# Rattus norvegicus Psmd12 26S proteasome non-ATPase regulatory subunit 12

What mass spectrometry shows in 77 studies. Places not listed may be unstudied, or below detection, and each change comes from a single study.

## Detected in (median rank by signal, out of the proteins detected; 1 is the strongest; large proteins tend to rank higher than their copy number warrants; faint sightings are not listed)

spermatids  rank 200 of 4200 (1 study)
spermatocytes  rank 220 of 4300 (1 study)
oligodendrocyte precursor cells  rank 210 of 3400 (1 study)
Sertoli cells  rank 300 of 4400 (1 study)
neurointermediate lobe of pituitary  rank 560 of 7400 (2 studies, 530 to 580)
heart primordium  rank 610 of 7200 (1 study)
primitive heart tube  rank 670 of 7100 (1 study)
INS-1E cells  rank 650 of 6300 (2 studies, 630 to 670)
astrocytes  rank 550 of 3700 (1 study)
cultured neuronal cells  rank 720 of 6300 (1 study)
RCS cells  rank 560 of 3400 (1 study)
cardiomyocytes  rank 630 of 4200 (2 studies, 560 to 690)
NR8383 cells  rank 770 of 6000 (1 study)
thymus  rank 630 of 3800 (1 study)
testis  rank 680 of 4400 (2 studies, 600 to 750)
left atrium  rank 800 of 5600 (1 study)
right atrium  rank 810 of 5700 (1 study)
cerebellum molecular layer  rank 810 of 5100 (1 study)
cortical neurons  rank 670 of 3300 (2 studies, 490 to 840)
lung  rank 1000 of 7600 (2 studies, 1000 to 1100)
cerebellar white matter  rank 840 of 4900 (1 study)
right ventricle  rank 880 of 5300 (1 study)
INS-1 cells  rank 870 of 5000 (1 study)
cardiac fibroblasts  rank 700 of 2800 (1 study)
cardiomyocyte-neuron co-culture  rank 660 of 2500 (1 study)
PC12 cells  rank 860 of 3700 (2 studies, 720 to 1000)
nucleus accumbens  rank 1100 of 5900 (2 studies, 940 to 1200)
skeletal muscle  rank 860 of 3400 (1 study)
frontal cortex  rank 1200 of 5800 (2 studies, 670 to 1600)
hippocampus  rank 1100 of 4400 (9 studies, middle half 920 to 1200)
prostate  rank 1000 of 3900 (1 study)
left ventricle  rank 1200 of 5400 (1 study)
heart  rank 1100 of 4400 (7 studies, 850 to 2200)
ovary  rank 860 of 2400 (1 study)
kidney  rank 1400 of 6200 (4 studies, 1000 to 1900)
heart left ventricle  rank 1100 of 3300 (4 studies, 670 to 1300)
medial prefrontal cortex  rank 1200 of 4500 (1 study)
medial amygdala  rank 1300 of 4500 (1 study)
liver  rank 1200 of 3600 (8 studies, middle half 930 to 1200)
bone marrow mesenchymal stromal cells  rank 1700 of 7300 (1 study)
primary hepatocytes  rank 960 of 2200 (1 study)
neocortex  rank 1200 of 3300 (1 study)
kidney tubules  rank 1600 of 5900 (1 study)
atrial cardiomyocytes  rank 1500 of 4400 (1 study)
glomerulus  rank 1800 of 6200 (1 study)
brain  rank 1400 of 3300 (5 studies, 750 to 2500)
trigeminal ganglion  rank 1700 of 4800 (1 study)
R28 cells  rank 1700 of 4200 (1 study)
cochlea  rank 1200 of 2000 (1 study)
cerebral cortex  rank 1900 of 3900 (1 study)
spinal cord  rank 3400 of 6700 (2 studies, 2400 to 4500)

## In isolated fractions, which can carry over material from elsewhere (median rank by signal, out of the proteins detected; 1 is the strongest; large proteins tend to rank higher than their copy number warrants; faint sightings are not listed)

brain, synaptic vesicles  rank 200 of 3200 (1 study)
INS-1E cells, cytoplasm  rank 390 of 6800 (1 study)
liver, microsomes  rank 740 of 5400 (1 study)
cultured neuronal cells, culture medium  rank 550 of 2900 (1 study)
frontal cortex, synaptosomes  rank 850 of 6700 (1 study)
INS-1E cells, membranes  rank 1200 of 9300 (1 study)
hippocampus, synaptoneurosomes  rank 890 of 3800 (1 study)
L6 myoblasts, membranes  rank 1400 of 6200 (1 study)
INS-1E cells, nucleus  rank 2600 of 9300 (1 study)

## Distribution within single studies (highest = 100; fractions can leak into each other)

fractions of INS-1E cells: cytoplasm 100, whole 38, membranes 19, nucleus 7

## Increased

membrane-enriched fraction of rat L6 myoblast cell line differentiated into myotubes; 3 days of differentiation vs undifferentiated myoblasts: 1.4× (n=3)
membrane-enriched fraction of rat L6 myoblast cell line differentiated into myotubes; 7-day myotubes vs undifferentiated myoblasts: 1.6× (n=3)

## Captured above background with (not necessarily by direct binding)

RFP-Trap pull-downs from neonatal rat ventricular myocytes; PDE3A1-mCherry pull-down vs mCherry alone: quantified only in PDE3A1 bait (n=3)

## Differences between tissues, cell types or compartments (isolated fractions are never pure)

femoral bone tissue of rats; defect callus with scaffold vs contralateral bone, diabetic rats, 21 days: 1.6× lower (n=4)
Rattus norvegicus INS-1E cells; cytoplasm vs total lysate: 1.9× higher (n=3)
Rattus norvegicus INS-1E cells; membrane fraction vs total lysate: 2.5× lower (n=3)
Rattus norvegicus INS-1E cells; nucleus vs total lysate: 5.4× lower (n=3)
heart tissue of rats; left atrium vs left ventricle: 1.6× higher (n=3)